## PRB1 – Basic salivary proline-rich protein 1, Homo sapiens [P04280]

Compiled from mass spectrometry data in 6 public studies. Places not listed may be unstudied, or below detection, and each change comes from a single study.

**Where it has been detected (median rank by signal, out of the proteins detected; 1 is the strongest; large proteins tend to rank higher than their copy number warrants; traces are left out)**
• sputum  rank 260 of 2200 (2 studies, 8 to 510)
• nasal secretions  rank 310 of 1400 (1 study)
• pancreas  rank 3300 of 6400 (1 study)
• head and neck squamous cell carcinoma tumor  rank 6100 of 9200 (1 study)

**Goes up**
• pasteurization (65 C, 30 min) vs non-processed — stimulated whole saliva pooled from healthy adult volunteers — 3.6× (n=3)